## Cricetulus griseus I79_005437 – Prolyl 4-hydroxylase subunit alpha-2

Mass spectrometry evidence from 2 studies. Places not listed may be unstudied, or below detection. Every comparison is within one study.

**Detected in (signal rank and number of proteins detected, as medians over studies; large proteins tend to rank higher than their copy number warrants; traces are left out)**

- CHO-K1GS cells	rank 1600 of 4700 (1 study)
- CHO-K1 cells	rank 2500 of 5500 (1 study)

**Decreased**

- stationary phase (168 h) vs exponential growth phase (96 h) — non-antibody-producing CHO-K1GS cells grown in shake-flask culture — 1.8× (n=4)